ABRAXAS1, BRCA1-A complex subunit Abraxas 1, Homo sapiens [Q6UWZ7]

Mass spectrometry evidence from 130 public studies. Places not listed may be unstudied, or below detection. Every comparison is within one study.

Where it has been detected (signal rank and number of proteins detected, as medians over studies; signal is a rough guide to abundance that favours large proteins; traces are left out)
• embryoid bodies — no. 3000 of 7200 (1 study)
• KM12L4a cells — no. 2700 of 5600 (1 study)
• neutrophils — no. 2000 of 2900 (1 study)
• GSC456 glioblastoma stem cells — no. 3200 of 7000 (1 study)
• LNCaP AI cells — no. 3200 of 6700 (1 study)
• NALM-6 cells — no. 3700 of 8100 (1 study)
• neurons — no. 3200 of 5800 (1 study)
• GAMG cells — no. 3400 of 6600 (1 study)
• ARPE-19 cells — no. 3800 of 8300 (1 study)
• peripheral blood mononuclear cells — no. 3200 of 5700 (2 studies, 2400 to 3900)
• double-positive cells — no. 3200 of 5800 (1 study)
• A549 cells (Homo sapiens with Influenza A virus) — no. 4100 of 8800 (2 studies, 3100 to 5100)
• SK-MEL-2 cells — no. 4000 of 8000 (1 study)
• SUM159PT cells — no. 3600 of 6400 (1 study)
• K029A cells — no. 3700 of 6600 (1 study)
• K562 cells — no. 4000 of 7600 (8 studies, middle half 3500 to 4100)
• HMy2.C1R cells — no. 4000 of 7700 (1 study)
• RC-K8 cells — no. 4100 of 7800 (1 study)
• testis — no. 3500 of 5700 (1 study)
• Ramos cells — no. 3900 of 6800 (1 study)
• THP-1 cells — no. 3900 of 6700 (2 studies, 2800 to 4900)
• 1321N1 cells — no. 4900 of 11000 (1 study)
• naive T cells — no. 3500 of 5400 (1 study)
• mobilized peripheral blood CD34+ cells — no. 4400 of 8300 (1 study)
• RKO cells — no. 4000 of 7100 (2 studies, 3100 to 5000)
• MIA PaCa-2 cells — no. 3900 of 6400 (2 studies, 3000 to 4700)
• neural progenitor cells — no. 3900 of 6700 (2 studies, 2900 to 5000)
• CD4+ T cells — no. 4200 of 7700 (1 study)
• SW620 cells — no. 4100 of 7200 (2 studies, 3800 to 4500)
• N/TERT-1 keratinocytes — no. 4100 of 6900 (1 study)
• HT-29 cells — no. 4100 of 6800 (1 study)
• OCI-Ly1 cells — no. 4400 of 7900 (1 study)
• BLM cells — no. 4400 of 7700 (1 study)
• NCI-H2030 cells — no. 4400 of 7900 (1 study)
• LPS141 cells — no. 4600 of 8200 (1 study)
• memory T cells — no. 3800 of 5500 (1 study)
• leukemic stem/progenitor cells — no. 4500 of 7800 (1 study)
• U937 cells — no. 4400 of 7300 (1 study)
• embryonic stem cells — no. 5000 of 9300 (2 studies)
• induced pluripotent stem cells — no. 4600 of 7900 (5 studies, 2900 to 5500)
• CD34+ hematopoietic stem/progenitor cells — no. 4400 of 7000 (1 study)
• A549 cells — no. 4500 of 7400 (4 studies, 3700 to 5000)
• MD55A3 cells — no. 4600 of 7700 (1 study)
• SNU-C5 cells (Homo sapiens with Escherichia coli) — no. 5000 of 9100 (1 study)
• SNU-C5 cells — no. 4700 of 8000 (1 study)
• HEK293T cells — no. 4600 of 7600 (3 studies, 3900 to 6000)
• BT-549 cells — no. 4500 of 7200 (2 studies, 4400 to 4500)
• MCF-7 cells — no. 4600 of 7600 (6 studies, 3300 to 5900)
• bone marrow plasma cells — no. 4100 of 5900 (1 study)
• Merkel cell carcinoma xenograft tumor (Homo sapiens with Mus musculus) — no. 5500 of 11000 (1 study)
• SW480 cells — no. 4800 of 7900 (1 study)
• HFFF2 cells — no. 4400 of 6700 (1 study)
• A549 cells (Homo sapiens with Simian adenovirus Y25 with Severe acute respiratory syndrome coronavirus 2) — no. 4300 of 6400 (1 study)
• U2OS cells — no. 4800 of 7800 (4 studies, 4000 to 6700)
• MDA-MB-231 cells — no. 4500 of 6700 (4 studies, 3800 to 6500)
• BT-20 cells — no. 5000 of 8100 (1 study)
• LS180 cells — no. 5800 of 11000 (1 study)
• TIG-3 cells — no. 4500 of 6700 (1 study)
• MM.1S cells — no. 5100 of 8300 (1 study)
• DAOY cells — no. 4700 of 7000 (1 study)
• KM12 cells — no. 4600 of 6700 (1 study)
• valve interstitial cells — no. 4900 of 7600 (1 study)
• T47D cells — no. 4700 of 6900 (1 study)
• foreskin fibroblasts — no. 4800 of 7200 (1 study)
• GP2d cells — no. 4700 of 6700 (1 study)
• SK-MEL-28 cells — no. 6000 of 11000 (1 study)
• cultured breast cell line — no. 4800 of 6900 (1 study)
• Huh7 cells (Homo sapiens with Severe acute respiratory syndrome coronavirus 2) — no. 5000 of 7600 (1 study)
• renal proximal tubular epithelial cells (Homo sapiens with BK polyomavirus) — no. 5000 of 7500 (1 study)
• JJN-3 cells — no. 5300 of 8400 (1 study)
• SH-SY5Y cells — no. 5600 of 9400 (2 studies, 5500 to 5800)
• PC-3 cells — no. 5300 of 8300 (2 studies, 4600 to 6000)
• SK-MEL-147 cells — no. 5200 of 8000 (1 study)
• PSN1 cells — no. 5500 of 8900 (1 study)
• Jurkat cells — no. 5200 of 7700 (5 studies, 4200 to 6200)
• HT-1080 cells — no. 5500 of 8500 (2 studies, 5400 to 5600)
• MEL202 R625G-DEG cells — no. 5300 of 7900 (1 study)
• kidney tubular epithelial cells — no. 5700 of 9200 (1 study)
• renal proximal tubular epithelial cells — no. 5200 of 7500 (1 study)
• NCI-H1975 cells — no. 5300 of 7900 (1 study)
• 293T cells — no. 5200 of 7600 (1 study)
• melanoma cells — no. 5200 of 7400 (1 study)
• T-ALL cells — no. 5200 of 7500 (1 study)
• 293T cells (Homo sapiens with Severe acute respiratory syndrome coronavirus 2) — no. 5300 of 7600 (1 study)
• Huh7 cells — no. 5600 of 8700 (4 studies, 4500 to 6300)
• D283 Med cells — no. 5900 of 9600 (1 study)
• HEK293 cells — no. 5800 of 8900 (5 studies, 4500 to 6200)
• NCI-H929 cells — no. 5700 of 8500 (1 study)
• SEM cells — no. 5600 of 8100 (1 study)
• MV4-11 cells — no. 5800 of 8400 (2 studies, 5100 to 6500)
• HCT116 cells — no. 6900 of 11000 (1 study)
• iPSC-derived cardiomyocytes — no. 7200 of 11000 (1 study)
• MDA-MB-468 cells — no. 7200 of 11000 (1 study)

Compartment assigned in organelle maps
• nucleus — NCI-H1568 cells, NCI-H1975 cells, NCI-H2009 cells, NCI-H727 cells
• centrosome (UniProt gives nucleus) — HEK293 cells

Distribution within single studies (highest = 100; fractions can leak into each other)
• MCF7 cells 100, BT-549 cells 100, LCC2 cells 85, HCC70 cells 82, down to HCC1187 cells 46
• HCC2157 cells 100, SUM185PE cells 83, MDA-MB-468 cells 76, MDA-MB-231 cells 73, down to HCC1599 cells 57
• embryoid bodies 100, induced pluripotent stem cells 90, foreskin fibroblasts 41
• induced pluripotent stem cells 100, RKO cells 58, HT-29 cells 37
• embryonic stem cells 100, embryoid bodies 84, foreskin fibroblasts 53
• Kasumi-10 cells 100, TMD5 cells 98, COG-LL-402h cells 94, MN-60 cells 92, down to ALL-SIL cells 29
• SK-MEL-2 cells 100, K562 cells 83, BLM cells 75, NCI-H2030 cells 74, down to A431 cells 36

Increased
• human stem cell-derived lung alveolar type II epithelial cells; nsp15 H235A EndoU mutant vs wild-type SARS-CoV-2 (72 h): quantified only in H235A 72h (n=3)
• human stem cell-derived lung alveolar type II epithelial cells; nsp15 K290A EndoU mutant vs wild-type SARS-CoV-2 (72 h): quantified only in K290A 72h (n=3)
• cultured human cells; FBL knockdown vs scrambled control, 96 h: 1.3-fold (n=3)
• human induced pluripotent stem cells 201B7 vs human dermal fibroblasts HDF1388 in culture; iPSC 201B7 vs parental dermal fibroblasts: 2.3-fold (n=3)
• immortalized human KM155C25 skeletal muscle satellite cells; differentiation day 1 (24 h) vs proliferating myoblasts (day -1): 1.3-fold (n=3)
• immortalized human KM155C25 skeletal muscle satellite cells; differentiation day 2 (48 h) vs proliferating myoblasts (day -1): 1.4-fold (n=3)
• immortalized human KM155C25 skeletal muscle satellite cells; differentiation day 3 (72 h) vs proliferating myoblasts (day -1): 1.3-fold (n=3)
• immortalized human KM155C25 skeletal muscle satellite cells; differentiation day 4 (96 h) vs proliferating myoblasts (day -1): 1.3-fold (n=3)
• human MCF7 breast cancer cells; long-term estrogen-deprived (LTED) cells in their own estrogen-free medium vs parental cells in normal medium: 1.6-fold (n=3)

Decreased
• primary B cells isolated from human peripheral blood and cultured; EBV infection (2 days) vs uninfected: 1.6-fold (n=3)
• primary B cells isolated from human peripheral blood and cultured; EBV infection (4 days) vs uninfected: 2.5-fold (n=3)
• primary B cells isolated from human peripheral blood and cultured; EBV infection (7 days) vs uninfected: 2.6-fold (n=3)
• primary B cells isolated from human peripheral blood and cultured; EBV infection (14 days) vs uninfected: 3.1-fold (n=3)
• primary B cells isolated from human peripheral blood and cultured; EBV infection (28 days) vs uninfected: 3.4-fold (n=3)
• cultured human cells; STM METTL3 inhibitor vs DMSO: 1.6-fold (n=4)
• human HCT116 cells with auxin-inducible degron-tagged UPF1; auxin-induced UPF1 depletion (24 h) vs DMSO: 1.8-fold (n=4)
• human HEK293T cells; MG132 vs DMSO in cysteine-free medium: 2.7-fold (n=4)
• human hiPSC-derived Ngn2-induced neurons vs human hiPSCs; Ngn2-induced neurons (18 days) vs hiPSCs: 3.7-fold (n=2)
• H9 human embryonic stem cells differentiating into induced neurons by NGN2 induction; day 10 vs day 0 of neuronal differentiation: 1.4-fold (n=2)
• H9 human embryonic stem cells differentiating into induced neurons by NGN2 induction; day 12 vs day 0 of neuronal differentiation: 1.5-fold (n=2)
• human iPSC-derived endothelial cells vs human induced pluripotent stem cells; iPSC-derived endothelial cells (day 21) vs undifferentiated iPSCs: 4.5-fold (n=3)
• human induced pluripotent stem cells differentiated into keratinocytes in culture; day 17 of differentiation vs day 0: 1.6-fold (n=5)
• human KOLF2.1J iPSCs differentiated into neurons in culture; day 28 of neuronal differentiation vs undifferentiated iPSCs: 2.8-fold (n=5)
• human JMSU1 bladder cancer cells; erdafitinib-resistant vs parental: 1.5-fold (n=3)
• human K029A melanoma cells; chronic BRAF-inhibitor resistant vs parental, both DMSO-treated: 1.3-fold (n=3)
• human MDA-MB-231 breast cancer cells; palbociclib (7 days) vs DMSO, serum-free medium for the last 24 h: 1.4-fold (n=3)
• human ReNcell neural stem cells differentiated into neurons; day 8 vs day 0 of neuronal induction, 2D culture: 2.2-fold (n=2)
• human ReNcell neural stem cells differentiated into neurons; day 18 vs day 0 of neuronal induction, 2D culture: 2.3-fold (n=2)
• human ReNcell neural stem cells differentiated into neurons; day 8 vs day 0 of neuronal induction, 3D culture: 2.4-fold (n=2)
• human ReNcell neural stem cells differentiated into neurons; day 18 vs day 0 of neuronal induction, 3D culture: 2.2-fold (n=2)
• human SH-SY5Y neuroblastoma cells; differentiation for 10 days vs undifferentiated, wild type: 1.9-fold (n=3)
• human U1 promonocytic cells latently infected with HIV-1; prostratin vs untreated: 1.4-fold (n=3)
• human U251 glioblastoma cells under continuous temozolomide treatment; temozolomide for 6 days vs untreated: 1.6-fold (n=5)

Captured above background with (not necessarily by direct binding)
• anti-IGF2BP3 or control IgG immunoprecipitates from human HCT116 cells; anti-IGF2BP3 pull-down vs control IgG, tunicamycin: quantified only in IGF2BP3 tunicamycin (n=3)
• anti-GFP pull-downs from human HEK293T cells transiently expressing GFP-fusion proteins; GFP-TRIB3 pull-down vs GFP alone: quantified only in TRIB3 WT (n=3)
• anti-GFP pull-downs from human HEK293T cells transiently expressing GFP-fusion proteins; GFP-TRIB3 C-terminal deletion pull-down vs GFP alone: quantified only in TRIB3 dC (n=3)
• anti-TY-1 pull-downs from human RPE1 hTERT TP53-/- BRCA1-/- cells with dox-inducible BRCA1 constructs; BRCA1 lacking exon 11 pull-down vs empty vector pull-down: quantified only in BRCA1 delta11 (n=3)
• anti-FLAG pull-downs from human SW620 colon cancer cells; Flag-Tet2CD pull-down vs empty vector pull-down: quantified only in SW620 Tet2CD (n=3, technical repeats)

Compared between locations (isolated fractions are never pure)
• Homo sapiens; fibroblasts vs iPSCs: 2.2-fold lower (n=3)
• Homo sapiens; foreskin fibroblasts vs HS980 embryonic stem cells: 1.9-fold lower (n=3)
• Homo sapiens; HT-29 cells vs iPSCs: 2.7-fold lower (n=3)
• Homo sapiens; RKO cells vs iPSCs: 1.7-fold lower (n=3)

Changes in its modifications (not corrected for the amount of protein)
• S386 phosphorylation (Q6UWZ7): human OVCAR5 ovarian cancer cells; cisplatin for 24 h vs untreated, V5 control cells: quantified only in V5 cisplatin 24h (n=4)
• S387 and/or T390 phosphorylation (Q6UWZ7): human iPSC-derived alveolar epithelial type 2 cells carrying doxycycline-inducible KRAS G12D; doxycycline-induced KRAS G12D vs vehicle: 1.6-fold lower (n=4)
• S406 phosphorylation (Q6UWZ7): human Jurkat T cells; activation for 6 h vs unstimulated: 2.1-fold higher (n=3)
• T390 phosphorylation (Q6UWZ7): human OVCAR5 ovarian cancer cells; cisplatin for 24 h vs untreated, V5-CT45 cells: quantified only in CT45 cisplatin 24h (n=4)